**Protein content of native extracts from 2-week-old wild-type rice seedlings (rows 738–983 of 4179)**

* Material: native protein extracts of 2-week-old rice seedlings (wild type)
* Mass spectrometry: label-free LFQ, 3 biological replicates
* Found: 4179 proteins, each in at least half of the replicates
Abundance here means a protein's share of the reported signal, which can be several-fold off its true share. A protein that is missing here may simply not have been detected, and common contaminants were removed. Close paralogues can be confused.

Os02g0137200 (Os02g0137200 protein) [Q0E446]: 0.021%; Os01g0682500 (Os01g0682500 protein) [Q5QLG3]: 0.021%; Os08g0120500 (Os08g0120500 protein) [A0A0P0XB48]: 0.021%; APX8 (Probable L-ascorbate peroxidase 8, chloroplastic) [Q69SV0]: 0.021%; Os07g0570300 (Os07g0570300 protein) [Q7XIH2]: 0.021%; Os03g0758100 (Alpha-1,4 glucan phosphorylase) [A0A0P0W399]: 0.021%; FAH (Fumarylacetoacetase) [Q6H7M1]: 0.021%; Os08g0295300 (Os08g0295300 protein) [Q6Z0N5]: 0.021%; PDIL1-4 (Protein disulfide isomerase-like 1-4) [Q67IX6]: 0.021%; RPS7 (Small ribosomal subunit protein eS7) [Q8LJU5]: 0.021%; LOC_Os03g01030 (Expressed protein) [Q10T66]: 0.021%; GRXS11 (Monothiol glutaredoxin-S11) [Q0IWL9]: 0.021%; Os01g0180300 (Os01g0180300 protein) [Q5VR43]: 0.021%; CPA (N-carbamoylputrescine amidase) [Q93XI4]: 0.021%; Os02g0690800 (Os02g0690800 protein) [Q6ZGS9]: 0.021%.
PIOX (Alpha-dioxygenase PIOX) [Q2QRV3]: 0.021%; Os08g0282400 (Os08g0282400 protein) [Q6YS11]: 0.021%; LOC_Os10g38580 (Glutathione S-transferase GSTU6, putative, expressed) [Q945W2]: 0.021%; LOC_Os03g04240 (Glutathione S-transferase GSTF15) [Q8H8D8]: 0.021%; Os02g0639900 (Thioredoxin M1, chloroplastic) [Q6H7E4]: 0.02%; Os05g0387200 (Os05g0387200 protein) [Q60E66]: 0.02%; Os03g0320100 (Os03g0320100 protein) [Q0DSC3]: 0.02%; Os02g0198600 (Os02g0198600 protein) [Q6H734]: 0.02%; Os06g0172800 (Os06g0172800 protein) [A0A0P0WT49]: 0.02%; LOC_Os10g41410 (Nucleoside diphosphate kinase) [Q7XC37]: 0.02%; VIPP1 (Membrane-associated protein VIPP1, chloroplastic) [Q8S0J7]: 0.02%; Os01g0191500 (Os01g0191500 protein) [Q5SNJ4]: 0.02%; P0005C02.108 (Os08g0321000 protein) [Q8H3S1]: 0.02%; Os04g0665800 (OSJNBa0087O24.10 protein) [Q84P62]: 0.02%; P0475E07.126 (Os07g0447800 protein) [Q7XHZ2]: 0.02%.
Os05g0533100 (Os05g0533100 protein) [Q0DGH0]: 0.02%; P0560C03.5 (Os05g0550300 protein) [Q6L4H1]: 0.02%; Os01g0210500 (Os01g0210500 protein) [Q9LD82]: 0.02%; Os11g0539800 (Os11g0539800 protein) [Q0ISB6]: 0.02%; P0501G08.38-2 (Os06g0300800 protein) [Q5ZA31]: 0.02%; Os03g0859600 (Os03g0859600 protein) [A0A0P0W6L8]: 0.02%; Os03g0405900 (Probable nucleoredoxin 1-2) [Q7Y0F2]: 0.02%; LOC_Os03g18570 (40S ribosomal protein S7, putative, expressed) [Q10MS5]: 0.02%; Os05g0536400 (Os05g0536400 protein) [B9FLB9]: 0.02%; AMI1 (Amidase 1) [Q7XTK3]: 0.02%; Os11g0116300 (Chalcone-flavonone isomerase family protein) [Q2RBC7]: 0.02%; Os02g0792800 (Os02g0792800 protein) [Q6K689]: 0.02%; OJ1773_H01.112-2 (Os07g0565600 protein) [Q7XIK0]: 0.02%; Os06g0153800 (Proteasome subunit beta type) [Q5VMN4]: 0.02%; SKP1 (SKP1-like protein 1) [Q6PL11]: 0.02%.
OsPBG1 (Proteasome subunit beta type) [Q9LST4]: 0.02%; PDC2 (Pyruvate decarboxylase 2) [Q10MW3]: 0.02%; rpl22 (Large ribosomal subunit protein uL22c) [P0C446]: 0.02%; Os04g0591000 (OSJNBa0086O06.22 protein) [Q7F9Y6]: 0.02%; Os03g0332400 (Hydroxyacylglutathione hydrolase, putative, expressed) [Q10LW8]: 0.02%; Os12g0210400 (Leucine Rich Repeat family protein, expressed) [Q2QW32]: 0.02%; Os04g0165700 (Cysteine synthase) [Q7XS58]: 0.02%; Os07g0201100 (Coatomer subunit gamma-2) [Q6Z382]: 0.02%; Os02g0805200 (Proliferating cell nuclear antigen) [P17070]: 0.02%; ROMT-15 (Tricin synthase 1) [Q9XGP7]: 0.02%; Os05g0101400 (Os05g0101400 protein) [Q9FW34]: 0.02%; Os02g0586400 (Os02g0586400 protein) [Q6YY17]: 0.02%; Os01g0542000 (DNA-damage-repair/toleration protein-like) [Q8LHG8]: 0.02%; Os08g0359500 (Uncharacterized protein Os08g0359500) [Q6YYB0]: 0.019%; OJ1754_E06.16 (Ethylene-responsive small GTP-binding protein) [Q84TA8]: 0.019%.
Os01g0231700 (Os01g0231700 protein) [Q5NB69]: 0.019%; Os09g0252100 (Os09g0252100 protein) [Q6K3Z3]: 0.019%; Os01g0952600 (Os01g0952600 protein) [A0A0P0VD92]: 0.019%; Os07g0549700 (Probable V-type proton ATPase subunit H) [Q84ZC0]: 0.019%; Os01g0132000 (Os01g0132000 protein) [Q9LGB2]: 0.019%; PFP-ALPHA (Pyrophosphate--fructose 6-phosphate 1-phosphotransferase subunit alpha) [Q6ZFT9]: 0.019%; MDAR4 (Monodehydroascorbate reductase 4, cytosolic) [Q6ZJ08]: 0.019%; OSJNBa0004G03.20 (Cucumisin-like serine protease, putative, expressed) [Q75I27]: 0.019%; rpl14 (Large ribosomal subunit protein uL14c) [P0C440]: 0.019%; OJ1457_D07.117 (Malic enzyme) [Q7F190]: 0.019%; Os09g0513000 (Os09g0513000 protein) [Q69IN8]: 0.019%; RPL10A (Large ribosomal subunit protein uL1) [B7F845]: 0.019%; Os12g0640600 (Os12g0640600 protein) [A0A0P0YD24]: 0.019%; RPN10 (26S proteasome non-ATPase regulatory subunit 4 homolog) [O82143]: 0.019%; Os05g0516600 (Os05g0516600 protein) [Q75IJ1]: 0.019%.
OSJNBb0007E22.16 (Os03g0611200 protein) [Q75H72]: 0.019%; Os05g0135800 (Os05g0135800 protein) [Q75L45]: 0.019%; Os03g0313600 (Adenylosuccinate lyase) [Q10MD1]: 0.019%; NTF2 (Nuclear transport factor 2) [Q9XJ54]: 0.019%; Os12g0189400 (Os12g0189400 protein) [Q2QWN3]: 0.019%; Os02g0180200 (Os02g0180200 protein) [Q6ETK1]: 0.019%; Os08g0504500 (Os08g0504500 protein) [Q6ZK86]: 0.019%; Os03g0743400/Os03g0162200/Os10g0418000 (Probable histone H2A variant 3) [Q84MP7]: 0.019%; LOC_Os03g50160 (Chemocyanin, putative, expressed) [Q53RK6]: 0.019%; Os01g0502700 (Probable histone H2A.5) [Q94E96]: 0.019%; Os02g0720600 (Os02g0720600 protein) [Q6Z674]: 0.019%; RCS3 (Cysteine synthase) [Q9XEA8]: 0.019%; LOC_Os03g17580 (Os03g0284400 protein) [Q10N30]: 0.019%; rps16 (Small ribosomal subunit protein bS16c) [P12151]: 0.019%; Os12g0514500 (Hsp90 protein, expressed) [Q0IN14]: 0.018%.
D2HGDH (Probable D-2-hydroxyglutarate dehydrogenase, mitochondrial) [Q7XI14]: 0.018%; RPL27 (Large ribosomal subunit protein bL27c) [O65037]: 0.018%; Os03g0247000 (Clp amino terminal domain containing protein, expressed) [Q10P51]: 0.018%; OJ1457_D07.114 (GTP-binding protein Rab6) [Q8H4Q9]: 0.018%; VLN5 (Villin-5) [Q0J716]: 0.018%; Os02g0779200 (Os02g0779200 protein) [A0A0P0VQ78]: 0.018%; Os04g0605900 (Os04g0605900 protein) [Q0JAC6]: 0.018%; Os01g0382000 (Os01g0382000 protein) [Q7F2P0]: 0.018%; Os12g0128700 (Alpha-L-arabinofuranosidase C-terminus family protein, expressed) [Q2QY88]: 0.018%; PR4 (Os11g0592200 protein) [Q941F5]: 0.018%; Os11g0484000 (Probable bifunctional methylthioribulose-1-phosphate dehydratase/enolase-phosphatase E1) [Q2R483]: 0.018%; LOC_Os03g48850 (Os03g0694900 protein) [Q851K9]: 0.018%; LOC_Os03g46060 (Os03g0663400 protein) [Q75GX3]: 0.018%; Os10g0109300 (Peroxidase) [Q7XHB3]: 0.018%; LOC_Os10g11140 (Os10g0189100 protein) [Q33AE4]: 0.018%.
Os06g0143900 (Coatomer subunit beta'-1) [Q5VQ78]: 0.018%; Os03g0311300 (Os03g0311300 protein) [A0A0N7KH54]: 0.018%; Os04g0508200 (Isocitrate dehydrogenase) [Q0JBV4]: 0.018%; CARA (Carbamoyl phosphate synthase small chain, chloroplastic) [Q6YV23]: 0.018%; Os09g0327400 (Apospory-associated protein C-like) [Q6K2P3]: 0.018%; Os05g0349500 (Os05g0349500 protein) [Q5W645]: 0.018%; PSB28 (Photosystem II reaction center PSB28 protein, chloroplastic) [Q0JG75]: 0.018%; Os03g0851700 (Ankyrin repeat domain protein 2, putative, expressed) [Q851Y1]: 0.018%; Os12g0107500 (Macrophage migration inhibitory factor family protein, expressed) [B7F8E6]: 0.018%; PBD1 (Proteasome subunit beta type-2) [Q9LST6]: 0.018%; SDH2-1 (Succinate dehydrogenase [ubiquinone] iron-sulfur subunit 1, mitochondrial) [Q9S827]: 0.018%; P0510F03.13-1 (Os01g0185200 protein) [Q5VRX8]: 0.017%; Os07g0469100 (Os07g0469100 protein) [Q6ZL81]: 0.017%; Os09g0277800 (Enoyl-[acyl-carrier-protein] reductase [NADH] 2, chloroplastic) [Q6H5J0]: 0.017%; Os04g0614650 (Os04g0614650 protein) [A0A0P0WEZ7]: 0.017%.
Os04g0439900 (Os04g0439900 protein) [Q0JD02]: 0.017%; TPR3 (Protein TPR3) [Q10NY2]: 0.017%; Os04g0403500 (OSJNBb0118P14.7 protein) [Q7XVF8]: 0.017%; Os08g0557100 (Os08g0557100 protein) [Q6ZJ16]: 0.017%; SPS4 (Probable sucrose-phosphate synthase 4) [Q6ZHZ1]: 0.017%; Os03g0780500 (Inosine-5-monophosphate dehydrogenase) [Q10CU7]: 0.017%; P0104B02.16-2 (Glutamate decarboxylase) [Q6YSB2]: 0.017%; OJ1790_D02.29-1 (Os08g0342400 protein) [Q6ZD10]: 0.017%; Os09g0572700 (Os09g0572700 protein) [Q0IZF1]: 0.017%; PRXIIF (Peroxiredoxin-2F, mitochondrial) [Q9SDD6]: 0.017%; LOC_Os03g53270 (Os03g0744600 protein) [Q7XXR0]: 0.017%; Os01g0916200 (Os01g0916200 protein) [A0A0P0VC43]: 0.017%; Os02g0469600 (Os02g0469600 protein) [Q6K7A3]: 0.017%; Os06g0602600 (Os06g0602600 protein) [Q69XJ9]: 0.017%; Os05g0147500 (Os05g0147500 protein) [Q6ASR0]: 0.017%.
Os03g0713400 (NADH-ubiquinone oxidoreductase 75 kDa subunit, mitochondrial, putative, expressed) [Q8W317]: 0.017%; Os09g0465600 (Glucose-6-phosphate isomerase) [Q6ZB94]: 0.017%; Os01g0175000 (Os01g0175000 protein) [Q94E46]: 0.017%; Os01g0312500 (Pectinesterase) [A0A0P0V1X3]: 0.017%; LOC_Os03g19250 (AMP-binding enzyme family protein, expressed) [Q10MK9]: 0.017%; MSBP1 (Membrane steroid-binding protein 1) [Q9FVZ7]: 0.017%; rps2 (Small ribosomal subunit protein uS2c) [P0C482]: 0.017%; Os02g0816800 (Os02g0816800 protein) [Q6K6A4]: 0.017%; Os12g0183300 (3'(2'),5'-bisphosphate nucleotidase) [Q2QWT4]: 0.017%; Os07g0679300 (Alpha-galactosidase) [Q7XIV4]: 0.017%; Os01g0706500 (Os01g0706500 protein) [Q0JJZ7]: 0.017%; Os01g0260700 (Os01g0260700 protein) [A0A0P0V197]: 0.017%; Os05g0568900 (Os05g0568900 protein) [Q6AUN5]: 0.017%; Os05g0593100 (Os05g0593100 protein) [Q6L4R5]: 0.017%; LOC_Os12g38640 (Expressed protein) [Q2QN86]: 0.017%.
OJ1118_G09.114 (Blue copper-binding protein-like) [Q7F1H3]: 0.017%; Os05g0517500 (Os05g0517500 protein) [Q75II5]: 0.017%; Os02g0532500 (Germin-like protein 2-4) [Q6ESF0]: 0.017%; Os03g0255100 (Beta-galactosidase 6) [Q10NX8]: 0.017%; P0575F10.14 (Os02g0123500 protein) [Q6Z718]: 0.017%; Os01g0144100 (Os01g0144100 protein) [Q9ARP1]: 0.016%; LYSA (Probable diaminopimelate decarboxylase, chloroplastic) [Q6ZG77]: 0.016%; P0034A04.101-1 (Os07g0691200 protein) [A0A0P0XAE2]: 0.016%; UGD3 (UDP-glucose 6-dehydrogenase 3) [Q9AUV6]: 0.016%; Os10g0530500 (Os10g0530500 protein) [A0A0P0XX30]: 0.016%; Os01g0723200 (40S ribosomal protein S24) [Q8W0C2]: 0.016%; Os03g0171900 (Alanine-glyoxylate aminotransferase 2, mitochondrial, putative, expressed) [Q10R45]: 0.016%; Os03g0158200 (DEAD-box ATP-dependent RNA helicase 38) [Q10RI7]: 0.016%; prx27 (Peroxidase) [Q6EUS1]: 0.016%; Os02g0208100 (Os02g0208100 protein) [Q6H8E4]: 0.016%.
LKHA4 (Leucine aminopeptidase) [Q84TA3]: 0.016%; Os01g0949800 (Os01g0949800 protein) [Q5JKY4]: 0.016%; Os01g0940800 (Os01g0940800 protein) [Q8S9R1]: 0.016%; Os01g0749200 (Os01g0749200 protein) [Q94J17]: 0.016%; LOC_Os03g20630 (14 kDa zinc-binding protein, putative, expressed) [Q10M57]: 0.016%; Os08g0366100 (Os08g0366100 protein) [Q6ZAE3]: 0.016%; Os02g0273100 (Os02g0273100 protein) [Q0E243]: 0.016%; Os09g0453800 (Os09g0453800 protein) [A0A0P0XMX9]: 0.016%; Os02g0720900 (Os02g0720900 protein) [Q6Z671]: 0.016%; PNP1 (Probable polyribonucleotide nucleotidyltransferase 1, chloroplastic) [Q69LE7]: 0.016%; Os12g0632000 (Glycine-rich RNA-binding protein GRP1A, putative, expressed) [Q2QLR2]: 0.016%; LOC_Os12g23200 (Os12g0420400 protein) [Q2QSR5]: 0.016%; LOC_Os03g15050 (Os03g0255500 protein) [Q10NX2]: 0.016%; Os03g0109600 (Nascent polypeptide-associated complex subunit beta) [Q84VF8]: 0.016%; Os04g0485300 (Glucose-6-phosphate 1-dehydrogenase) [Q7X7I6]: 0.016%.
Os03g0815400 (50S ribosomal protein L17, putative, expressed) [Q75GR6]: 0.016%; Os12g0563600 (Expressed protein) [Q2QNJ0]: 0.016%; Os08g0266300 (Os08g0266300 protein) [A0A0P0XEB3]: 0.016%; RPL30 (Large ribosomal subunit protein eL30) [Q9SDG6]: 0.016%; B1150F11.18-1 (S-formylglutathione hydrolase) [Q5JLP6]: 0.016%; OSJNBa0027J18.17 (Expressed protein) [Q6AVT4]: 0.016%; Os04g0119400 (Pyruvate dehydrogenase E1 component subunit alpha-3, chloroplastic) [Q7XTJ3]: 0.016%; Os02g0710900 (Os02g0710900 protein) [Q6ZFX8]: 0.016%; H3/Os01g0866200 (Histone H3.3) [Q0JCT1]: 0.015%; ADF3 (Actin-depolymerizing factor 3) [Q84TB6]: 0.015%; Os01g0851700 (Alpha-1,4 glucan phosphorylase) [Q8LQ33]: 0.015%; Os08g0327400 (Enoyl-[acyl-carrier-protein] reductase [NADH] 1, chloroplastic) [Q6Z0I4]: 0.015%; P0423B08.43-1 (Uricase) [Q94CU3]: 0.015%; LOC_Os03g02040 (Os03g0111200 protein) [Q10SU0]: 0.015%; PRX112 (Peroxidase 2) [Q0D3N0]: 0.015%.
Os12g0568900 (Os12g0568900 protein) [Q2QNE1]: 0.015%; Os11g0183900 (Eukaryotic aspartyl protease family protein, expressed) [Q53NE7]: 0.015%; CBP31 (Serine carboxypeptidase-like) [P52712]: 0.015%; GSH1-2 (Glutamate--cysteine ligase B, chloroplastic) [Q6Z3A3]: 0.015%; Os04g0612500 (Os04g0612500 protein) [B9FCG2]: 0.015%; Os07g0694000 (Phosphoinositide phospholipase C) [Q6Z3Y9]: 0.015%; Os08g0549300 (Acyl carrier protein) [Q6ZJI9]: 0.015%; MSRB5 (Peptide methionine sulfoxide reductase B5) [Q10L32]: 0.015%; Os05g0543200 (Os05g0543200 protein) [Q65XN1]: 0.015%; COPE1 (Coatomer subunit epsilon-1) [Q9MAX6]: 0.015%; PAP3 (Probable plastid-lipid-associated protein 3, chloroplastic) [Q7XBW5]: 0.015%; GOS2 (Protein translation factor SUI1 homolog) [Q0D5W6]: 0.015%; NTRB (Thioredoxin reductase NTRB) [Q6ZFU6]: 0.015%; HSP81-3 (Heat shock protein 81-3) [Q07078]: 0.015%; PIP1-1 (Aquaporin PIP1-1) [Q6EU94]: 0.015%.
Os01g0681900 (Glutamate synthase 1 [NADH], chloroplastic) [Q0JKD0]: 0.015%; Os08g0484500 (Phospho-2-dehydro-3-deoxyheptonate aldolase) [Q6YTT3]: 0.015%; OSJNBa0084A10.6 (GrpE protein homolog) [Q7XQP9]: 0.015%; Os02g0325100 (Os02g0325100 protein) [Q6Z875]: 0.015%; GST (Glutathione S-transferase) [Q7XCK0]: 0.015%; MSRB3 (Peptide methionine sulfoxide reductase B3, chloroplastic) [Q6AUK5]: 0.015%; R40C1 (Ricin B-like lectin R40C1) [Q10M12]: 0.015%; P5CS1 (Delta-1-pyrroline-5-carboxylate synthase 1) [O04226]: 0.015%; Os06g0246000 (G-box binding protein) [Q654W0]: 0.015%; Os06g0133900 (3-phosphoshikimate 1-carboxyvinyltransferase) [A0A0N7KLH2]: 0.015%; PSBS2 (Photosystem II 22 kDa protein 2, chloroplastic) [Q0J8R9]: 0.015%; Os12g0265100 (Isoflavone reductase, putative, expressed) [Q2QUF6]: 0.015%; Os01g0821800 (Methionyl-tRNA synthetase-like protein) [Q8RUP8]: 0.015%; prx15 (Peroxidase) [Q5U1S8]: 0.015%; Os03g0704100 (Os03g0704100 protein) [A0A0P0W2S8]: 0.015%.
P0410E11.122 (Pyrophosphate--fructose 6-phosphate 1-phosphotransferase subunit alpha) [Q84QT9]: 0.014%; GEP (Probable glutamyl endopeptidase, chloroplastic) [Q10MJ1]: 0.014%; Os04g0137500 (V-type proton ATPase subunit F) [Q6KAA4]: 0.014%; BGLU7 (Beta-glucosidase 7) [Q75I93]: 0.014%; CHLH (Magnesium-chelatase subunit ChlH, chloroplastic) [Q10M50]: 0.014%; OJ1477_F01.114 (Nucleoid DNA-binding-like protein) [Q8GSB5]: 0.014%; Os03g0617900 (Probable N-acetyl-gamma-glutamyl-phosphate reductase, chloroplastic) [Q6AV34]: 0.014%; psaB (Photosystem I P700 chlorophyll a apoprotein A2) [P0C358]: 0.014%; P0021C04.26-1 (Os06g0211300 protein) [Q69TW4]: 0.014%; Os06g0136600 (Os06g0136600 protein) [Q5VNT9]: 0.014%; Os01g0118000 (Fructose-bisphosphate aldolase) [Q94JJ0]: 0.014%; Os12g0607100 (Eukaryotic translation initiation factor 2 gamma subunit, putative, expressed) [Q2QME5]: 0.014%; Os02g0170100 (Os02g0170100 protein) [Q6H713]: 0.014%; Os05g0353400 (Importin beta 1) [Q9ZWR5]: 0.014%; prx122 (Peroxidase) [Q6K4J4]: 0.014%.
kr1 (Kelch repeat containing protein) [Q6ZXK6]: 0.014%; P0560C03.1 (Os05g0549700 protein) [Q6L4H5]: 0.014%; Os01g0267200 (26S proteasome regulatory particle non-ATPase subunit11) [Q9SDD1]: 0.014%; Os01g0238600 (Os01g0238600 protein) [Q9FTU2]: 0.014%; rps9 (30S ribosomal protein S9, chloroplast, putative, expressed) [Q9XJ28]: 0.014%; LOC_Os03g08999 (Os03g0189400 protein) [Q10QP0]: 0.014%.